## Schizosaccharomyces pombe cta1, Catalase [P55306]

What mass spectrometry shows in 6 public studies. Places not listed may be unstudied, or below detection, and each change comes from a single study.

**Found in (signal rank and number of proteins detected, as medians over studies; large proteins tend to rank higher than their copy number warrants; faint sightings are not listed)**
* cultured cells [rank 690 of 1800 (4 studies, 240 to 1000)]

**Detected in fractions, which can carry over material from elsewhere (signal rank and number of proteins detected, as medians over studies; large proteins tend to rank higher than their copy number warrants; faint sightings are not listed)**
* cultured cells, culture medium [rank 260 of 2800 (1 study)]

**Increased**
* thiamine (4 h, slp1 repression) vs 0 h — fission yeast p41-nmt1:slp1 cells grown in EMM — 1.7× (n=4)
* thiamine (5 h, slp1 repression) vs 0 h — fission yeast p41-nmt1:slp1 cells grown in EMM — 1.7× (n=4)
* thiamine (6 h, slp1 repression) vs 0 h — fission yeast p41-nmt1:slp1 cells grown in EMM — 1.7× (n=4)
* phosphate-free medium for 4 h vs before starvation — Schizosaccharomyces pombe whole-cell lysates — 2.6×
* phosphate-free medium for 8 h vs before starvation — Schizosaccharomyces pombe whole-cell lysates — 4.5×
* phosphate-free medium for 12 h vs before starvation — Schizosaccharomyces pombe whole-cell lysates — 4.9×
* phosphate-free medium for 24 h vs before starvation — Schizosaccharomyces pombe whole-cell lysates — 5.4×

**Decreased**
* phosphate starvation for 12 h vs phosphate-replete medium — culture medium of Schizosaccharomyces pombe cells grown in defined synthetic medium for 12 h — 2.5× (n=3)